**Mus musculus Grk5, G protein-coupled receptor kinase 5**

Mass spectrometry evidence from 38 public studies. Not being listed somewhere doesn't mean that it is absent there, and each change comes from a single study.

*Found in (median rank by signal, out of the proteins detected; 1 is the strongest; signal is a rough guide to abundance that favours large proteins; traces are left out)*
kidney glomerulus | #2800 of 8800 (1 study)
peritoneal macrophages | #3100 of 6800 (1 study)
lung | #3200 of 6500 (10 studies, middle half 2300 to 3500)
glomeruli | #4200 of 9700 (1 study)
NIH-3T3 cells | #3400 of 5700 (1 study)
liver | #3900 of 7000 (2 studies, 1900 to 5900)
mast cells | #4000 of 6600 (1 study)
pancreatic islets | #4900 of 8500 (2 studies, 4800 to 5000)
striatum | #5000 of 8800 (1 study)
MIN6 cells | #5100 of 8300 (1 study)
thoracic aorta | #5100 of 7900 (1 study)
brain | #5800 of 9400 (3 studies, 3900 to 6800)
gonadal white adipocytes | #5300 of 7600 (1 study)

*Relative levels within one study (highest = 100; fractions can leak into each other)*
septum 100, striatum 60, cerebellum 49, frontal cortex 40, down to hippocampus 28

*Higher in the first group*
cytoplasmic fraction of bone marrow cells from INR leukemic mice co-cultured with bone marrow endothelial cells; Compound 27 Elovl1 inhibitor (5 days) vs vehicle: 1.6-fold (n=3)
primary CD4+ T cells from mice transduced with an empty vector; CD3/CD28 activation for 48 h vs non-stimulated, empty vector: 1.8-fold (n=4)
heart tissue of mice; heterozygous Chchd10 mutant knock-in vs wild type: 2-fold (n=4)
NP-40 soluble fraction of left ventricles of 14-17 week old mice; Rbm20 P635L knock-in vs wild type: 1.7-fold (n=6)
NP-40 soluble fraction of left ventricles of 14-17 week old mice; Rbm20 R636Q knock-in vs wild type: 2.1-fold (n=6)
right ventricle of mice; Pkp2 conditional knockout vs control: 1.5-fold (n=5)
sorted male germ cells from mouse testis; zygotene vs leptotene spermatocytes: 2-fold (n=3)

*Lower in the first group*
medium conditioned for 24 h by gonadal white adipose tissue adipocytes from high-fat-diet-fed mice; medium from Atg7 knockout adipocytes vs medium from wild type adipocytes, both on high-fat diet: 1.9-fold (n=4)
kidney of C57BL/6J mice; 4 weeks vs 1 week of age: 1.6-fold (n=10)
liver of mice; liver-specific Lonp1 knockout vs wild type: 1.8-fold (n=3)
pancreatic islets of female mice; beta-cell Vps41 knockout vs floxed control: 3-fold (n=3)
sorted male germ cells from mouse testis; early pachytene vs zygotene spermatocytes: 1.9-fold (n=3)

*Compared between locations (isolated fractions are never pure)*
Mus musculus nuclear extract; lung vs liver, ZT7: quantified only in Lung ZT7 (n=3)
Mus musculus nuclear extract; lung vs liver, ZT10: quantified only in Lung ZT10 (n=3)

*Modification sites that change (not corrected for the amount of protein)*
S565 phosphorylation (Q8VEB1): cultured hippocampal neurons from mouse embryos (DIV21); high KCl (56 mM, 5 min) vs low KCl (5.6 mM, 5 min): 2-fold lower (n=4)
S566 phosphorylation (Q8VEB1): cortex of 4-6 week-old mice; TrkC D240A;D242A knock-in vs wild type: 1.4-fold higher (n=4)
S586 phosphorylation (Q8VEB1): mouse 3T3-L1 adipocytes differentiated in culture; dexamethasone vs untreated, both insulin-stimulated: 2.1-fold lower (n=4)
S586 phosphorylation (Q8VEB1): mouse 3T3-L1 adipocytes differentiated in culture; dexamethasone vs untreated, both unstimulated: 2.7-fold lower (n=4)
S589 phosphorylation (Q8VEB1): mouse 3T3-L1 adipocytes differentiated in culture; dexamethasone vs untreated, both insulin-stimulated: 2.1-fold lower (n=4)
S589 phosphorylation (Q8VEB1): mouse 3T3-L1 adipocytes differentiated in culture; dexamethasone vs untreated, both unstimulated: 2.7-fold lower (n=4)
T485 phosphorylation (Q8VEB1): mouse 3T3-L1 adipocytes differentiated in culture; insulin (100 nM, 10 min) vs no insulin, in MPQ-treated cells: 2.6-fold lower (n=4)
T485 phosphorylation (Q8VEB1): mouse 3T3-L1 adipocytes differentiated in culture; chronic insulin vs untreated, both insulin-stimulated: 5-fold lower (n=4)